Prm3 (Protamine-3), Rattus norvegicus

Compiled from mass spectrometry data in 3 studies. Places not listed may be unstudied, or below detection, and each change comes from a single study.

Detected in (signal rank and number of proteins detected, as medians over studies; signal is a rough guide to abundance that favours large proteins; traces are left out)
* testis  no. 1000 of 4200 (2 studies, 600 to 1500)
* spermatids  no. 1200 of 4200 (1 study)
* spermatocytes  no. 1600 of 4300 (1 study)

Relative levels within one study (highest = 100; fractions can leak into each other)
* testis 100

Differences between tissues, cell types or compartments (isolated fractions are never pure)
* testis vs liver, both fresh frozen — Rattus norvegicus — quantified only in testis frozen (n=4)
* testis vs kidney — Rattus norvegicus — quantified only in testis (n=4)